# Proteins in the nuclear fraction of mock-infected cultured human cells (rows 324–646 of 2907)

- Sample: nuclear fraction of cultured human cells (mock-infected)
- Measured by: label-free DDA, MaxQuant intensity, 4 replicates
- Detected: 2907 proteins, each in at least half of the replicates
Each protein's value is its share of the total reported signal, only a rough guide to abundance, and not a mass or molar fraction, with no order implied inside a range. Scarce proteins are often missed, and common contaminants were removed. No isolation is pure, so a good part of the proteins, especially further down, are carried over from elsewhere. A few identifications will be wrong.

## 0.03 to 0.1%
ABCF1; ACTL6A; ADNP; ALDOA; API5; ATP5F1B; BANF1; BCAS2; BRD4; BUB3; BYSL.
C1QBP; CAPRIN1; CBX5; CCAR2; CCT2; CCT3; CCT8; CEBPZ; CFL1; CHERP; CHTOP.
CORO1C; DDX1; DDX24; DDX50; DDX56; DHX30; DIDO1; DNTTIP2; DPYSL5; DSG2; EIF2S1.
EIF3B; EIF3C/EIF3CL; EIF4G1; EIF6; EPRS1; EXOSC10; FASN; H2AC21; HADHA; HCFC1; HDAC2.
HMGA2; HMGB1; HMGN1; HNRNPH2; HSP90B1; IPO4; KRI1; LAS1L; LIG3; LRPPRC; LRRC59.
LUC7L3; LYAR; MACROH2A2; MAGOHB; MPHOSPH10; MRTO4; MTA2; MYH9; NME2; NOC3L; NOC4L.
NOL6; NOL9; NOP14; NOP16; NUP107; NUP133; NUP155; NUP210; NUP214; NUP98; NVL.
PABPC4; PABPN1/BCL2L2; PBRM1; PCBP1; PCNA; PDS5B; PELP1; PGAM5; PGK1; PHB1; PHIP.
POLDIP3; POLR2A; POLR2B; PPP1CA; PPP1CC; PRDX1; PRPF3; PUM3; PWP2; RBM15; RBM17.
RBM28; RFC2; RPL13A; RPL14; RPL26; RPL27A; RPL32; RPL35; RPL38; RPL8; RPL9.
RPS11; RPS12; RPS17; RPS21; RPS27; RPS28; RPS5; RPS6; RPS7; RRP12; RRS1.
RTCB; SAFB2; SART1; SF3A2; SMARCC2; SMCHD1; SNRPC; SNRPE; SPEN; SRP14; SRP9.
SRSF10; STAG2; STRAP; SUGP2; SUMO1; SUPT5H; SUPT6H; SYNE1; TAF15; THOC1; TJP1.
TOMM22; TPX2; TRA2A; U2AF1; USP39; UTP14A; UTP20; VCP; VRK1; WBP11; WDR12.
WDR18; YLPM1; YWHAZ; ZC3H11A; ZNF638.

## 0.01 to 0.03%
ADD1; ADD3; ANXA7; AQR; ARID1A; ATP5F1A; BAZ1A; BAZ2A; BMS1; BRD3; BTF3; CBX1; CCDC86; CCT4; CCT5; CCT6A; CHAMP1; CIRBP; COX4I1; CPSF1; CPSF6.
CPSF7; CRNKL1; CSDE1; CSTF1; CTNNA1; CTNNBL1; DARS1; DDX41; DDX6; DHX16; DNMT1; EEF1G; EIF2S2; EIF3E; EIF3F; EIF3I; EIF3L; EIF5A/EIF5AL1; EIF5B; EMG1; ESF1.
FBLL1; FEN1; FIP1L1; FKBP4; FLNB; FLOT1; FLOT2; FUBP1; FXR2; GLYR1; GNAI2; GNB2; GNL2; GPI; H2AC6/H2AC25/H2AC4; HADHB; HDAC1; HK1; HMGB2; HNRNPUL1; HSPA6/HSPA7.
IARS1; INA; KRR1; LARS1; LDHA; LUC7L2/FMC1; MAD1L1; MAK16; MARS1; MRE11; MTA1; NACA; NAP1L1; NCBP1; NCOA5; NIP7; NIPBL; NOL11; NUP160; NUP35; NUP50.
NUP54; NUP62; NXF1; P4HB; PDIA3; PDS5A; PKP2; POGZ; POLR1A; PPP1R8; PPP2R1A; PQBP1; PRP4K; PRPF4; QARS1; RAD21; RAE1; RANBP1; RBBP7; RBM34; RCC2.
REXO4; RNF2; RPA1; RPL10; RPL18A; RPL19; RPL24; RPL28; RPL29; RPL30; RPL35A; RPL36; RPN1; RPRD1A; RPRD1B; RPS23; RPS24; RPS26/RPS26P11; RRP15; S100A10; SET.
SF1; SF3B6; SHMT2; SLC25A13; SMARCC1; SMARCE1; SMNDC1; SNRPB2; SNRPG/SNRPGP15; SPTBN2; SRPK1; SRSF11; SRSF5; SSBP1; STAU1; SUB1; SUMO2; TIAL1; TOMM40; TP53; TPI1.
TPM3; UBAP2L; URB1; USP7; UTP15; UTP18; UTP6; WDR43; WDR46; WDR75; WTAP; XAB2; YWHAB; ZC3H14; ZMYM2; ZMYM4; ZNF512.